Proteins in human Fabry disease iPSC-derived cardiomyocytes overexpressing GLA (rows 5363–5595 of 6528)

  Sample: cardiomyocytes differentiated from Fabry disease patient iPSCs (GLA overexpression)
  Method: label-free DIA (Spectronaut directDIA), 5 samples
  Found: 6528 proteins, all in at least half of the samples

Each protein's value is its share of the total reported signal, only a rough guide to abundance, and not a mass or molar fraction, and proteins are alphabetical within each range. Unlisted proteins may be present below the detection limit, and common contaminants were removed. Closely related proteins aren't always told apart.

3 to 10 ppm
Gene	Protein
ACE2	Angiotensin-converting enzyme 2
ADAM17	Disintegrin and metalloproteinase domain-containing protein 17
ADAMTS15	A disintegrin and metalloproteinase with thrombospondin motifs 15
ADAMTS2	A disintegrin and metalloproteinase with thrombospondin motifs 2
ADCK1	AarF domain-containing protein kinase 1
AKAP1	A-kinase anchor protein 1, mitochondrial
AKR1B15	Aldo-keto reductase family 1 member B15
ALG13	UDP-N-acetylglucosamine transferase subunit ALG13
ALG8	Dolichyl pyrophosphate Glc1Man9GlcNAc2 alpha-1,3-glucosyltransferase
AMPH	Amphiphysin
ANAPC5	Anaphase-promoting complex subunit 5
ANTKMT	Adenine nucleotide translocase lysine N-methyltransferase
AP5B1	AP-5 complex subunit beta-1
APBB1	Amyloid beta precursor protein binding family B member 1
ARB2A	Cotranscriptional regulator ARB2A
ARHGEF40	Rho guanine nucleotide exchange factor 40
B4GALNT3	Beta-1,4-N-acetylgalactosaminyltransferase 3
BLOC1S6	Biogenesis of lysosome-related organelles complex 1 subunit 6
BLTP3B	Bridge-like lipid transfer protein family member 3B
BMS1	Ribosome biogenesis protein BMS1 homolog
BRAT1	Integrator complex assembly factor BRAT1
BRD4	Bromodomain-containing protein 4
BUD23	18S rRNA (guanine-N(7))-methyltransferase
C1GALT1C1	C1GALT1-specific chaperone 1
C5orf24	UPF0461 protein C5orf24
CAMK2A	Calcium/calmodulin-dependent protein kinase type II subunit alpha
CCDC88A	Girdin
CCDC97	Coiled-coil domain-containing protein 97
CCNT1	Cyclin-T1
CDH17	Cadherin-17
CDK16	Cyclin-dependent kinase 16
CDK2	Cyclin-dependent kinase 2
CEFIP	Cardiac-enriched FHL2-interacting protein
CERS5	Ceramide synthase 5
CGGBP1	CGG triplet repeat-binding protein 1
CLYBL	Citramalyl-CoA lyase, mitochondrial
CNTNAP1	Contactin-associated protein 1
COBLL1	Cordon-bleu protein-like 1
COLEC11	Collectin-11
CORO1A	Coronin-1A
CPE	Carboxypeptidase E
CRACD	Capping protein-inhibiting regulator of actin dynamics
CSDC2	Cold shock domain-containing protein C2
CUEDC2	CUE domain-containing protein 2
CYP2J2	Cytochrome P450 2J2
DAB2IP	Disabled homolog 2-interacting protein
DCBLD1	Discoidin, CUB and LCCL domain-containing protein 1
DDHD1	Phospholipase DDHD1
DDHD2	Triacylglycerol hydrolase DDHD2
DDX55	ATP-dependent RNA helicase DDX55
DEPTOR	DEP domain-containing mTOR-interacting protein
DFFB	DNA fragmentation factor subunit beta
DHX8	ATP-dependent RNA helicase DHX8
DMPK	Myotonin-protein kinase
DNAJC16	DnaJ homolog subfamily C member 16
DNMBP	Dynamin-binding protein
DPP10	Inactive dipeptidyl peptidase 10
DPPA4	Developmental pluripotency-associated protein 4
EDEM2	ER degradation-enhancing alpha-mannosidase-like protein 2
EED	Polycomb protein EED
EEF2K	Eukaryotic elongation factor 2 kinase
EHBP1	EH domain-binding protein 1
EHMT1	Histone-lysine N-methyltransferase EHMT1
ELOA	Elongin-A
ENPEP	Glutamyl aminopeptidase
ENPP4	Bis(5'-adenosyl)-triphosphatase ENPP4
ENTPD5	Nucleoside diphosphate phosphatase ENTPD5
EPHB4	Ephrin type-B receptor 4
EXOC6	Exocyst complex component 6
FAP	Prolyl endopeptidase FAP
FBXL15	F-box/LRR-repeat protein 15
FBXL22	F-box and leucine-rich protein 22
FBXO38	F-box only protein 38
FBXO4	F-box only protein 4
FBXO44	F-box only protein 44
FOXO3	Forkhead box protein O3
FOXP1	Isoform of Q9H334, Forkhead box protein P1
FRAS1	Extracellular matrix organizing protein FRAS1
FRY	Protein furry homolog
GATAD2B	Transcriptional repressor p66-beta
GATB	Glutamyl-tRNA(Gln) amidotransferase subunit B, mitochondrial
GCFC2	Intron Large complex component GCFC2
GNPAT	Dihydroxyacetone phosphate acyltransferase
GORAB	RAB6-interacting golgin
GPAT3	Glycerol-3-phosphate acyltransferase 3
GPRASP2	G-protein coupled receptor-associated sorting protein 2
GSDMD	Gasdermin-D
GTF2A2	Transcription initiation factor IIA subunit 2
GYG2	Glycogenin-2
HACE1	E3 ubiquitin-protein ligase HACE1
HDDC3	Guanosine-3',5'-bis(diphosphate) 3'-pyrophosphohydrolase MESH1
HECTD4	Isoform of Q9Y4D8, Probable E3 ubiquitin-protein ligase HECTD4
HMGXB4	HMG domain-containing protein 4
HNMT	Histamine N-methyltransferase
HSPA12A	Heat shock 70 kDa protein 12A
HYCC1	Hyccin
IFT20	Intraflagellar transport protein 20 homolog
INA	Alpha-internexin
INTS14	Integrator complex subunit 14
INTS6	Integrator complex subunit 6
INTS8	Integrator complex subunit 8
IPO13	Importin-13
IQSEC1	IQ motif and SEC7 domain-containing protein 1
JCAD	Junctional cadherin 5-associated protein
KAT8	Histone acetyltransferase KAT8
KIAA0319L	Dyslexia-associated protein KIAA0319-like protein
KIAA1671	Uncharacterized protein KIAA1671
KIF1A	Kinesin-like protein KIF1A
KIF3B	Kinesin-like protein KIF3B
KLC2	Kinesin light chain 2
KLHL21	Kelch-like protein 21
KLHL31	Kelch-like protein 31
KRIT1	Krev interaction trapped protein 1
LDB1	LIM domain-binding protein 1
LRRC8A	Volume-regulated anion channel subunit LRRC8A
MAN2A2	Alpha-mannosidase 2x
MAP7D3	MAP7 domain-containing protein 3
MED1	Mediator of RNA polymerase II transcription subunit 1
MED12	Mediator of RNA polymerase II transcription subunit 12
MED21	Mediator of RNA polymerase II transcription subunit 21
MED24	Mediator of RNA polymerase II transcription subunit 24
MED30	Mediator of RNA polymerase II transcription subunit 30
MEF2A	Myocyte-specific enhancer factor 2A
MGRN1	E3 ubiquitin-protein ligase MGRN1
MIOS	GATOR2 complex protein MIOS
MITF	Microphthalmia-associated transcription factor
MKI67	Proliferation marker protein Ki-67
MORC3	MORC family CW-type zinc finger protein 3
MORF4L2	Mortality factor 4-like protein 2
MPC1	Mitochondrial pyruvate carrier 1
MPHOSPH6	M-phase phosphoprotein 6
MPP1	55 kDa erythrocyte membrane protein
MPP7	MAGUK p55 subfamily member 7
MRPL30	Large ribosomal subunit protein uL30m
MRPL33	Large ribosomal subunit protein bL33m
MRPS15	Small ribosomal subunit protein uS15m
MTARC1	Mitochondrial amidoxime-reducing component 1
MTMR12	Myotubularin-related protein 12
MTUS1	Microtubule-associated tumor suppressor 1
NBEA	Neurobeachin
NCBP3	Nuclear cap-binding protein subunit 3
NCEH1	Neutral cholesterol ester hydrolase 1
NFATC2	Nuclear factor of activated T-cells, cytoplasmic 2
NFATC2IP	NFATC2-interacting protein
NHEJ1	Non-homologous end-joining factor 1
NMRAL1	NmrA-like family domain-containing protein 1
NRAP	Nebulin-related-anchoring protein
NT5C3A	Cytosolic 5'-nucleotidase 3A
NUB1	NEDD8 ultimate buster 1
PANK1	Pantothenate kinase 1
PCMTD1	Protein-L-isoaspartate O-methyltransferase domain-containing protein 1
PGGT1B	Geranylgeranyl transferase type-1 subunit beta
PHKA2	Phosphorylase b kinase regulatory subunit alpha, liver isoform
PHYKPL	5-phosphohydroxy-L-lysine phospho-lyase
PI4KB	Phosphatidylinositol 4-kinase beta
PIK3CA	Phosphatidylinositol 4,5-bisphosphate 3-kinase catalytic subunit alpha isoform
PJA2	E3 ubiquitin-protein ligase Praja-2
PLPP1	Phospholipid phosphatase 1
POLR1E	DNA-directed RNA polymerase I subunit RPA49
POLR3A	DNA-directed RNA polymerase III subunit RPC1
POMGNT2	Protein O-linked-mannose beta-1,4-N-acetylglucosaminyltransferase 2
PPWD1	Peptidylprolyl isomerase domain and WD repeat-containing protein 1
PRKCZ	Protein kinase C zeta type
PROM1	Prominin-1
PRPF18	Pre-mRNA-splicing factor 18
PUS7	Pseudouridylate synthase 7 homolog
PYROXD2	Pyridine nucleotide-disulfide oxidoreductase domain-containing protein 2
QRSL1	Glutamyl-tRNA(Gln) amidotransferase subunit A, mitochondrial
QSOX2	Sulfhydryl oxidase 2
RAB3IP	Rab-3A-interacting protein
RAB4B	Ras-related protein Rab-4B
RABEP1	Rab GTPase-binding effector protein 1
RAF1	RAF proto-oncogene serine/threonine-protein kinase
RANGRF	Ran guanine nucleotide release factor
RBM20	RNA-binding protein 20
RBM27	RNA-binding protein 27
RBM33	RNA-binding protein 33
RBM45	RNA-binding protein 45
RBM4B	RNA-binding protein 4B
RBMXL1	RNA binding motif protein, X-linked-like-1
RBSN	Rabenosyn-5
RCOR1	REST corepressor 1
RFC1	Replication factor C subunit 1
RIC1	Guanine nucleotide exchange factor subunit RIC1
RNF170	E3 ubiquitin-protein ligase RNF170
RNF214	RING finger protein 214
RNF41	E3 ubiquitin-protein ligase NRDP1
RPUSD3	Mitochondrial mRNA pseudouridine synthase RPUSD3
RRP8	Ribosomal RNA-processing protein 8
RTF2	Replication termination factor 2
S100A14	Protein S100-A14
SAMHD1	Deoxynucleoside triphosphate triphosphohydrolase SAMHD1
SAP30	Histone deacetylase complex subunit SAP30
SCAI	Protein SCAI
SELENOK	Selenoprotein K
SEMA3C	Semaphorin-3C
SESN3	Sestrin-3
SHROOM3	Protein Shroom3
SLC25A52/SLC25A51	Mitochondrial nicotinamide adenine dinucleotide transporter SLC25A52
SLC41A3	Solute carrier family 41 member 3
SLC6A9	Sodium- and chloride-dependent glycine transporter 1
SMG8	Nonsense-mediated mRNA decay factor SMG8
SMPDL3A	Cyclic GMP-AMP phosphodiesterase SMPDL3A
SMYD5	Protein-lysine N-trimethyltransferase SMYD5
SNX21	Sorting nexin-21
SPIRE1	Protein spire homolog 1
STARD5	StAR-related lipid transfer protein 5
TCF20	Transcription factor 20
TELO2	Telomere length regulation protein TEL2 homolog
THEM4	Acyl-coenzyme A thioesterase THEM4
TNIK	TRAF2 and NCK-interacting protein kinase
TOMM40L	Mitochondrial import receptor subunit TOM40B
TOX4	TOX high mobility group box family member 4
TPRN	Taperin
TRIM33	E3 ubiquitin-protein ligase TRIM33
TRMT1L	tRNA (guanine(27)-N(2))-dimethyltransferase
TRMU	Mitochondrial tRNA-specific 2-thiouridylase 1
TSEN15	Isoform of Q8WW01, tRNA-splicing endonuclease subunit Sen15
TSPYL5	Testis-specific Y-encoded-like protein 5
TTC21B	Tetratricopeptide repeat protein 21B
TTC5	Tetratricopeptide repeat protein 5
TUT4	Terminal uridylyltransferase 4
UBXN2A	UBX domain-containing protein 2A
UEVLD	Ubiquitin-conjugating enzyme E2 variant 3
ULK3	Serine/threonine-protein kinase ULK3
UPF3B	Regulator of nonsense transcripts 3B
VEGFA	Isoform of P15692, Vascular endothelial growth factor A
WASF3	Actin-binding protein WASF3
WDR45	Isoform of Q9Y484, WD repeat domain phosphoinositide-interacting protein 4
XPC	DNA repair protein complementing XP-C cells
ZMYM4	Zinc finger MYM-type protein 4
ZNF148	Zinc finger protein 148
ZNF503	Zinc finger protein 503